# Proteins of Arabidopsis thaliana seedlings after 72 h of light versus dark-grown seedlings (rows 1–227 of 2274)

Three-day-old etiolated Arabidopsis thaliana Col-0 seedlings were kept in continuous white light for three days and compared with seedlings harvested in darkness. Whole seedlings were analysed by label-free mass spectrometry. Over this period the seedling moves from a dark-grown, reserve-fed form toward a green, photosynthesizing one.

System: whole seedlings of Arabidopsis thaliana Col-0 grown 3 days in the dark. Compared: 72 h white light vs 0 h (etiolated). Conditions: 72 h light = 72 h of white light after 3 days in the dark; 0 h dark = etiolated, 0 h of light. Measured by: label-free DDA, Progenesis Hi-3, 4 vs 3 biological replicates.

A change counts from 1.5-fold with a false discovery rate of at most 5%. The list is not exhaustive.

Of 5020 proteins compared, 1260 were higher and 1014 lower in “72 h light” than in “0 h dark”.

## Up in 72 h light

| gene | protein name | factor | replicates agreeing | q |
| --- | --- | --- | --- | --- |
| At5g38520 | AB hydrolase-1 domain-containing protein | 1600x | 4/4 | 2e-05 |
| AT1G15820.1 |  | 550x | 4/4 | 2e-08 |
| HDA14 | Histone deacetylase 14, chloroplastic | 350x | 4/4 | 0.0009 |
| At5g50100 | Uncharacterized protein At5g50100, chloroplastic | 330x | 4/4 | 0.007 |
| TIR | Toll/interleukin-1 receptor-like protein | 280x | 4/4 | 0.0004 |
| At4g12830 | AT4g12830/T20K18_180 | 180x | 3/3 | 0.0002 |
| LHCB1.3 | Chlorophyll a-b binding protein 1, chloroplastic | 150x | 4/4 | 3e-08 |
| UGLYAH | (S)-ureidoglycine aminohydrolase | 130x | 4/4 | 0.0003 |
| LHCB5 | Chlorophyll a-b binding protein CP26, chloroplastic | 120x | 4/4 | 3e-08 |
| OHP2 | Light-harvesting complex-like protein OHP2, chloroplastic | 120x | 4/4 | 4e-07 |
| PSAF | Photosystem I reaction center subunit III, chloroplastic | 90x | 4/4 | 4e-08 |
| psbA | Photosystem II protein D1 | 89x | 4/4 | 5e-07 |
| At3g19800 | Large ribosomal RNA subunit accumulation protein YCED homolog 2, chloroplastic | 88x | 4/4 | 0.01 |
| TIC20-II | Protein TIC 20-II, chloroplastic | 78x | 4/4 | 0.0001 |
| LHCA2 | Photosystem I chlorophyll a/b-binding protein 2, chloroplastic | 71x | 4/4 | 7e-06 |
| SLP1 | Shewanella-like protein phosphatase 1 | 71x | 4/4 | 0.0003 |
| At3g28270 | UPF0496 protein At3g28270 | 57x | 4/4 | 0.005 |
| PSBQ2 | Oxygen-evolving enhancer protein 3-2, chloroplastic | 55x | 4/4 | 2e-08 |
| NFYB3/NFYB2 | Nuclear transcription factor Y subunit B-3 | 52x | 4/4 | 0.0008 |
| RH7 | DEAD-box ATP-dependent RNA helicase 7 | 46x | 4/4 | 4e-05 |
| At3g61870 | Plant/protein | 45x | 4/4 | 5e-07 |
| LHCB2.2/LHCB2.1/LHCB2.4 | Chlorophyll a-b binding protein 2.2, chloroplastic | 44x | 4/4 | 1e-06 |
| AOC2 | Allene oxide cyclase 2, chloroplastic | 42x | 4/4 | 0.0005 |
| UGT75C1 | UDP-glycosyltransferase 75C1 | 40x | 4/4 | 0.02 |
| psaD1 | Photosystem I reaction center subunit II-1, chloroplastic | 39x | 4/4 | 3e-08 |
| psbL | Photosystem II reaction center protein L | 37x | 4/4 | 7e-07 |
| AOC1 | Allene oxide cyclase 1, chloroplastic | 37x | 4/4 | 0.0005 |
| psbE | Cytochrome b559 subunit alpha | 35x | 4/4 | 3e-08 |
| LHCA3 | Photosystem I chlorophyll a/b-binding protein 3-1, chloroplastic | 35x | 4/4 | 5e-08 |
| At5g58800 | Probable NAD(P)H dehydrogenase (quinone) FQR1-like 3 | 34x | 4/4 | 4e-06 |
| At1g57770 | FAD/NAD(P)-binding oxidoreductase family protein | 34x | 4/4 | 1e-06 |
| PSAE1 | Photosystem I reaction center subunit IV A, chloroplastic | 34x | 4/4 | 9e-08 |
| At1g33700 | Non-lysosomal glucosylceramidase | 34x | 4/4 | 0.0001 |
| PSAG | Photosystem I reaction center subunit V, chloroplastic | 33x | 4/4 | 0.0006 |
| LHCB4.2 | Chlorophyll a-b binding protein CP29.2, chloroplastic | 32x | 4/4 | 5e-07 |
| rbcL | Ribulose bisphosphate carboxylase large chain | 32x | 4/4 | 3e-08 |
| RBCS-1B | Ribulose bisphosphate carboxylase small subunit 1B, chloroplastic | 32x | 4/4 | 2e-05 |
| psbH | Photosystem II reaction center protein H | 31x | 4/4 | 3e-07 |
| LHCA1 | Chlorophyll a-b binding protein 6, chloroplastic | 31x | 4/4 | 7e-06 |
| PSAL | Photosystem I reaction center subunit XI, chloroplastic | 31x | 4/4 | 2e-07 |
| psaA | Photosystem I P700 chlorophyll a apoprotein A1 | 31x | 4/4 | 9e-07 |
| A3G2XYLT | Anthocyanidin 3-O-glucoside 2'''-O-xylosyltransferase | 31x | 4/4 | 0.0002 |
| CURT1B | Protein CURVATURE THYLAKOID 1B, chloroplastic | 30x | 4/4 | 9e-07 |
| TIC62 | Protein TIC 62, chloroplastic | 30x | 4/4 | 1e-07 |
| At5g24165 | (thale cress) hypothetical protein | 30x | 4/4 | 0.0001 |
| BCA1 | Beta carbonic anhydrase 1, chloroplastic | 30x | 4/4 | 2e-06 |
| RCA | Ribulose bisphosphate carboxylase/oxygenase activase, chloroplastic | 30x | 4/4 | 8e-08 |
| LHCB4.1 | Chlorophyll a-b binding protein CP29.1, chloroplastic | 29x | 4/4 | 3e-06 |
| AT2G34430.1 |  | 29x | 4/4 | 8e-06 |
| ATPC1 | ATP synthase gamma chain 1, chloroplastic | 29x | 4/4 | 3e-08 |
| atpA | ATP synthase subunit alpha, chloroplastic | 29x | 4/4 | 3e-08 |
| RBCS-1A | Ribulose bisphosphate carboxylase small subunit 1A, chloroplastic | 28x | 4/4 | 1e-07 |
| psbB | Photosystem II CP47 reaction center protein | 28x | 4/4 | 3e-08 |
| RP1 | Pyruvate, phosphate dikinase regulatory protein 1, chloroplastic | 27x | 4/4 | 3e-05 |
| PTAC16 | Protein PLASTID TRANSCRIPTIONALLY ACTIVE 16, chloroplastic | 27x | 4/4 | 1e-07 |
| RBCS-2B | Ribulose bisphosphate carboxylase small subunit 2B, chloroplastic | 26x | 4/4 | 3e-06 |
| PSAH2/PSAH1 | Photosystem I reaction center subunit VI-2, chloroplastic | 25x | 4/4 | 0.0002 |
| WCRKC1 | Thioredoxin-like 3-1, chloroplastic | 25x | 4/4 | 0.006 |
| CSP41B | Chloroplast stem-loop binding protein of 41 kDa b, chloroplastic | 25x | 4/4 | 4e-08 |
| At2g21960 | Expressed protein | 25x | 4/4 | 0.0007 |
| At1g64500 | F1N19.7 | 25x | 4/4 | 0.04 |
| BGLU18 | Beta-D-glucopyranosyl abscisate beta-glucosidase | 24x | 4/4 | 3e-05 |
| ACO1 | Aconitate hydratase 1 | 23x | 4/4 | 3e-05 |
| PSBP1 | Oxygen-evolving enhancer protein 2-1, chloroplastic | 23x | 4/4 | 4e-08 |
| ndhH | NAD(P)H-quinone oxidoreductase subunit H, chloroplastic | 23x | 4/4 | 0.001 |
| PSBO1 | Oxygen-evolving enhancer protein 1-1, chloroplastic | 23x | 4/4 | 1e-07 |
| ZEP | Zeaxanthin epoxidase, chloroplastic | 23x | 4/4 | 6e-07 |
| atpB | ATP synthase subunit beta, chloroplastic | 23x | 4/4 | 2e-07 |
| CP12-2 | Calvin cycle protein CP12-2, chloroplastic | 22x | 4/4 | 5e-08 |
| psbC | Photosystem II CP43 reaction center protein | 22x | 4/4 | 3e-06 |
| PSBO2 | Oxygen-evolving enhancer protein 1-2, chloroplastic | 22x | 4/4 | 5e-08 |
| PSBR | Photosystem II 10 kDa polypeptide, chloroplastic | 22x | 4/4 | 3e-07 |
| XTH6 | Probable xyloglucan endotransglucosylase/hydrolase protein 6 | 22x | 4/4 | 2e-05 |
| AT5G42660.1 | AT5g42660/MJB21_3 | 21x | 4/4 | 0.0001 |
| GRXC5 | Glutaredoxin-C5, chloroplastic | 20x | 4/4 | 0.01 |
| ycf4 | Photosystem I assembly protein Ycf4 | 20x | 4/4 | 5e-05 |
| atpF | ATP synthase subunit b, chloroplastic | 20x | 4/4 | 1e-05 |
| UGT79B2/UGT79B4/UGT79B3 | UDP-glycosyltransferase 79B2 | 19x | 4/4 | 0.0003 |
| VIR | Protein virilizer homolog | 19x | 4/4 | 0.002 |
| EXPB3 | Expansin-B3 | 19x | 4/4 | 0.002 |
| psbD | Photosystem II D2 protein | 19x | 4/4 | 5e-08 |
| At5g09890 | non-specific serine/threonine protein kinase | 19x | 4/4 | 0.008 |
| At2g37240 | Thioredoxin-like protein AAED1, chloroplastic | 19x | 4/4 | 4e-05 |
| GBSS1 | Granule-bound starch synthase 1, chloroplastic/amyloplastic | 18x | 4/4 | 0.0005 |
| FBA1 | Fructose-bisphosphate aldolase 1, chloroplastic | 18x | 4/4 | 2e-07 |
| ndhM | NAD(P)H-quinone oxidoreductase subunit M, chloroplastic | 18x | 4/4 | 2e-07 |
| CYP71B6 | Cytochrome P450 71B6 | 18x | 4/4 | 0.002 |
| CRR42 | Protein CHLORORESPIRATORY REDUCTION 42, chloroplastic | 18x | 4/4 | 2e-06 |
| LCY1 | Lycopene beta cyclase, chloroplastic | 17x | 4/4 | 9e-05 |
| AGT1 | Serine--glyoxylate aminotransferase | 17x | 4/4 | 3e-06 |
| PNSB5 | Photosynthetic NDH subunit of subcomplex B 5, chloroplastic | 17x | 4/4 | 2e-07 |
| At3g25820 | AT3G25820 protein | 17x | 4/4 | 0.0001 |
| At2g05310 | Transmembrane protein | 17x | 4/4 | 5e-05 |
| GAPA2 | Glyceraldehyde-3-phosphate dehydrogenase GAPA2, chloroplastic | 17x | 4/4 | 4e-08 |
| At1g58025 | DNA-binding bromodomain-containing protein | 17x | 4/4 | 0.0001 |
| At1g32060 | Phosphoribulokinase, chloroplastic | 16x | 4/4 | 4e-07 |
| At2g34050 | ATP synthase mitochondrial F1 complex assembly factor 1 | 16x | 4/4 | 1e-06 |
| AT2G23670.1 |  | 16x | 4/4 | 4e-07 |
| At5g47190 | Large ribosomal subunit protein bL19cy | 16x | 4/4 | 6e-06 |
| LHCB3 | Chlorophyll a-b binding protein 3, chloroplastic | 16x | 4/4 | 2e-05 |
| rpoC2 | DNA-directed RNA polymerase subunit beta'' | 15x | 4/4 | 1e-05 |
| PSAE2 | Photosystem I reaction center subunit IV B, chloroplastic | 15x | 4/4 | 3e-07 |
| At1g13930 | Nodulin-related protein 2 | 15x | 4/4 | 2e-07 |
| CHLM | Magnesium protoporphyrin IX methyltransferase, chloroplastic | 15x | 4/4 | 7e-08 |
| CTPA1 | Carboxyl-terminal-processing peptidase 1, chloroplastic | 15x | 4/4 | 5e-05 |
| rps7-A | Small ribosomal subunit protein uS7cz/uS7cy | 15x | 4/4 | 6e-07 |
| EREL1 | PX domain-containing protein EREL1 | 15x | 4/4 | 1e-05 |
| At1g64355 | 1-acyl-sn-glycerol-3-phosphate acyltransferase | 15x | 4/4 | 5e-06 |
| NEET | CDGSH iron-sulfur domain-containing protein NEET | 15x | 4/4 | 1e-07 |
| UGT74C1 | UDP-glycosyltransferase 74C1 | 15x | 4/4 | 0.0009 |
| rpl16 | Large ribosomal subunit protein uL16c | 15x | 4/4 | 1e-07 |
| petC | Cytochrome b6-f complex iron-sulfur subunit, chloroplastic | 15x | 4/4 | 1e-07 |
| PMI1 | Protein PLASTID MOVEMENT IMPAIRED 1 | 14x | 4/4 | 3e-05 |

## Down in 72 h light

| gene | description | factor | replicates agreeing | q |
| --- | --- | --- | --- | --- |
| LTP2 | Non-specific lipid-transfer protein 2 | 180x | 2/2 | 0.01 |
| At1g14450 | NADH dehydrogenase [ubiquinone] 1 beta subcomplex subunit 3-B | 160x | 4/4 | 0.02 |
| GAT1_2.1 | Putative glutamine amidotransferase GAT1_2.1 | 68x | 4/4 | 2e-05 |
| At1g65090 | Nucleolin | 49x | 4/4 | 0.0002 |
| OBAP1B | Oil body-associated protein 1B | 42x | 4/4 | 0.0008 |
| At4g25140 | Oleosin 18.5 kDa | 38x | 4/4 | 0.002 |
| PRA1F3 | PRA1 family protein F3 | 37x | 4/4 | 0.0003 |
| MIOX2 | Inositol oxygenase 2 | 35x | 4/4 | 2e-05 |
| AIG2LA | AIG2-like protein A | 34x | 4/4 | 0.002 |
| NFYB1 | Nuclear transcription factor Y subunit B-1 | 33x | 3/3 | 0.002 |
| At1g69526 | S-adenosyl-L-methionine-dependent methyltransferases superfamily protein | 28x | 4/4 | 3e-05 |
| OL2 | Oleosin 20.3 kDa | 26x | 4/4 | 0.0001 |
| XI-A | Myosin-7 | 22x | 4/4 | 0.005 |
| At1g56440 | TPR5 | 22x | 4/4 | 0.007 |
| ATS3 | Embryo-specific protein ATS3 | 22x | 4/4 | 4e-06 |
| PDIL5-4 | Protein disulfide-isomerase 5-4 | 21x | 4/4 | 0.003 |
| APY3 | Probable apyrase 3 | 21x | 3/3 | 0.01 |
| At5g09300/At1g21400 | 2-oxoisovalerate dehydrogenase subunit alpha 2, mitochondrial | 20x | 4/4 | 0.0007 |
| CRC | 12S seed storage protein CRC | 19x | 4/4 | 8e-05 |
| PORA | Protochlorophyllide reductase A, chloroplastic | 18x | 4/4 | 4e-06 |
| TPS30 | Terpenoid synthase 30 | 18x | 3/3 | 0.007 |
| CRA1 | 12S seed storage protein CRA1 | 18x | 4/4 | 9e-06 |
| PUP18 | Probable purine permease 18 | 17x | 4/4 | 0.005 |
| PAHX | Phytanoyl-CoA dioxygenase | 16x | 4/4 | 0.01 |
| CRY2 | Cryptochrome-2 | 15x | 4/4 | 0.003 |
| CDS1 | Phosphatidate cytidylyltransferase 1 | 15x | 4/4 | 0.0003 |
| MTACP1 | Acyl carrier protein 1, mitochondrial | 15x | 4/4 | 0.01 |
| HIR4 | Hypersensitive-induced response protein 4 | 14x | 4/4 | 0.04 |
| At4g01330 | non-specific serine/threonine protein kinase | 14x | 4/4 | 0.02 |
| ICL | Isocitrate lyase | 14x | 4/4 | 5e-05 |
| At1g70820 | phosphoglucomutase (alpha-D-glucose-1,6-bisphosphate-dependent) | 13x | 4/4 | 6e-05 |
| ALN | Allantoinase | 13x | 4/4 | 0.006 |
| AT2G42450.1 |  | 12x | 4/4 | 0.01 |
| MOCS2 | Molybdopterin synthase catalytic subunit | 12x | 3/3 | 0.02 |
| MSRB9 | Peptide methionine sulfoxide reductase B9 | 12x | 4/4 | 1e-05 |
| BDX | Protein BIIDXI | 12x | 4/4 | 0.002 |
| GLP2A/GLP5A | Germin-like protein subfamily 1 member 18 | 12x | 4/4 | 0.0003 |
| At5g10950 | Tudor/PWWP/MBT superfamily protein | 11x | 4/4 | 0.05 |
| At5g66780 | (thale cress) hypothetical protein | 11x | 4/4 | 0.0003 |
| CEL1 | Endoglucanase 8 | 11x | 4/4 | 5e-05 |
| At5g61350 | Probable receptor-like protein kinase At5g61350 | 11x | 4/4 | 0.001 |
| DRM1 | Dormancy-associated protein 1 | 10x | 4/4 | 0.0002 |
| HIR2 | Hypersensitive-induced response protein 2 | 10x | 4/4 | 0.01 |
| At2g25800 | (thale cress) hypothetical protein | 9.9x | 4/4 | 0.008 |
| RABA3 | Ras-related protein RABA3 | 9.9x | 4/4 | 0.0002 |
| ACT2 | Actin-2 | 9.8x | 4/4 | 0.002 |
| At2g25770 | Polyketide cyclase/dehydrase and lipid transport superfamily protein | 9.7x | 4/4 | 0.0002 |
| At1g03920 | non-specific serine/threonine protein kinase | 9.5x | 4/4 | 0.001 |
| PHYA | Phytochrome A | 9.5x | 4/4 | 0.0002 |
| At4g23560 | Endoglucanase 20 | 9.5x | 4/4 | 0.0006 |
| AT3G08670.1 |  | 9.4x | 4/4 | 0.002 |
| MGL | Methionine gamma-lyase | 9.2x | 4/4 | 1e-05 |
| HSP17.7 | 17.7 kDa class II heat shock protein | 9.1x | 4/4 | 0.0002 |
| AT2S1 | 2S seed storage protein 1 | 9x | 4/4 | 0.002 |
| At1g23170 | Uncharacterized protein | 9x | 4/4 | 0.0004 |
| At5g57000 | Uncharacterized protein At5g57000 | 8.9x | 4/4 | 0.0006 |
| At5g44440 | Berberine bridge enzyme-like 28 | 8.8x | 4/4 | 0.0006 |
| RTNLB8 | Reticulon-like protein B8 | 8.7x | 4/4 | 0.0007 |
| At3g16200 | DNA-directed RNA polymerase subunit beta | 8.6x | 4/4 | 0.006 |
| TFCE | Tubulin-folding cofactor E | 8.5x | 4/4 | 0.003 |
| CPK10/CPK30 | Calcium-dependent protein kinase 10 | 8.3x | 4/4 | 0.005 |
| ASMT | Acetylserotonin O-methyltransferase | 8.2x | 4/4 | 0.0001 |
| SMP1 | SEED MATURATION PROTEIN 1 | 8.2x | 4/4 | 1e-05 |
| AAE20/AAE12 | Benzoate--CoA ligase, peroxisomal | 8.1x | 4/4 | 0.001 |
| CLPP2 | ATP-dependent Clp protease proteolytic subunit 2, mitochondrial | 8.1x | 4/4 | 0.002 |
| PER1 | 1-Cys peroxiredoxin PER1 | 7.9x | 4/4 | 1e-05 |
| ZHD5 | Zinc-finger homeodomain protein 5 | 7.9x | 4/4 | 0.0004 |
| PDC3 | Pyruvate decarboxylase 3 | 7.8x | 4/4 | 0.002 |
| PME36 | Probable pectinesterase/pectinesterase inhibitor 36 | 7.8x | 4/4 | 0.002 |
| LEA | Probable dehydrin LEA | 7.7x | 4/4 | 6e-07 |
| At3g28700 | Protein arginine methyltransferase NDUFAF7 | 7.6x | 4/4 | 0.05 |
| PMEI7 | Pectinesterase inhibitor 7 | 7.5x | 4/4 | 5e-06 |
| PLP3 | Patatin-like protein 3 | 7.5x | 4/4 | 0.0008 |
| XTH17 | Probable xyloglucan endotransglucosylase/hydrolase protein 17 | 7.3x | 4/4 | 2e-05 |
| UKL3 | Uridine kinase-like protein 3 | 7.2x | 4/4 | 0.02 |
| EM6 | Em-like protein GEA6 | 7.2x | 4/4 | 0.0008 |
| RH47 | DEAD-box ATP-dependent RNA helicase 47, mitochondrial | 7.1x | 4/4 | 0.009 |
| ABCB19 | ABC transporter B family member 19 | 7x | 4/4 | 6e-06 |
| At5g13260 | Coiled-coil domain-containing protein SCD2 | 7x | 4/4 | 1e-05 |
| VPS39 | Vacuolar sorting protein 39 | 7x | 4/4 | 0.002 |
| At2g25890 | Oleosin | 6.9x | 4/4 | 5e-05 |
| AT5G58210.1 |  | 6.8x | 4/4 | 0.0004 |
| At4g36700 | Vicilin-like seed storage protein At4g36700 | 6.8x | 4/4 | 2e-05 |
| AT2S4 | 2S seed storage protein 4 | 6.8x | 4/4 | 0.01 |
| BAM5 | Beta-amylase 5 | 6.8x | 4/4 | 0.0002 |
| XTH19 | Xyloglucan endotransglucosylase/hydrolase protein 19 | 6.7x | 4/4 | 0.0001 |
| XTH18 | Probable xyloglucan endotransglucosylase/hydrolase protein 18 | 6.7x | 4/4 | 3e-05 |
| At2g23110 | At2g23110 | 6.7x | 4/4 | 2e-06 |
| At1g76060 | Uncharacterized protein At1g76060 | 6.7x | 4/4 | 0.0007 |
| At4g33120 | Uncharacterized protein | 6.7x | 2/2 | 0.03 |
| At4g38930 | Ubiquitin fusion degradation UFD1 family protein | 6.6x | 4/4 | 0.002 |
| AT5G05480.1 |  | 6.6x | 4/4 | 0.0009 |
| At5g01670 | At5g01670 | 6.5x | 4/4 | 9e-06 |
| TIP3-2/TIP3-1 | Probable aquaporin TIP3-2 | 6.5x | 4/4 | 0.0003 |
| EXLA1 | Expansin-like A1 | 6.5x | 4/4 | 0.0002 |
| ERD15 | Protein EARLY RESPONSIVE TO DEHYDRATION 15 | 6.5x | 4/4 | 1e-06 |
| At3g48460 | GDSL esterase/lipase At3g48460 | 6.4x | 4/4 | 1e-05 |
| At5g19100 | Eukaryotic aspartyl protease family protein | 6.4x | 4/4 | 0.0004 |
| At4g12770 | Auxilin-related protein 2 | 6.3x | 4/4 | 2e-05 |
| EXO | Protein EXORDIUM | 6.3x | 4/4 | 0.02 |
| GYRBM | DNA gyrase subunit B, mitochondrial | 6.2x | 4/4 | 0.02 |
| At4g02290/CEL5/At2g44540/… | Endoglucanase 17 | 6.2x | 4/4 | 0.003 |
| At4g33640 | Costars family protein At4g33640 | 6.1x | 4/4 | 1e-06 |
| At5g56900 | Zinc finger CCCH domain-containing protein 64 | 6.1x | 4/4 | 0.009 |
| At3g01570 | Oleosin 5 | 6.1x | 4/4 | 0.0001 |
| At1g29025 | Calcium-binding EF-hand family protein | 6x | 4/4 | 0.004 |
| At1g48200 | At1g48200 | 6x | 4/4 | 0.04 |
| PMEI12 | Pectinesterase inhibitor 12 | 6x | 4/4 | 9e-05 |
| MFT | Protein MOTHER of FT and TFL1 | 6x | 4/4 | 0.0005 |
| At3g61490 | Pectin lyase-like superfamily protein | 5.9x | 4/4 | 6e-05 |
| At1g04660 | Uncharacterized protein | 5.9x | 4/4 | 0.0001 |
| FAR1 | Fatty acyl-CoA reductase 1 | 5.9x | 4/4 | 0.01 |
| ADF4 | Actin-depolymerizing factor 4 | 5.8x | 4/4 | 0.05 |

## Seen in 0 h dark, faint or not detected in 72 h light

| id | replicates detected |
| --- | --- |
| AT4G29960.1 | 3/3 |

Besides photosystem and light-harvesting proteins, the jasmonate-biosynthesis enzymes allene oxide cyclase 1 and 2 and the chloroplast import component TIC20-II increase. Oleosins and oil-body-associated OBAP1B are among the strongest decreases, and seed storage globulins also fall, in line with depletion of seed reserves. Because levels are expressed relative to total protein, the large gain in chloroplast proteins makes many non-plastid proteins appear lower.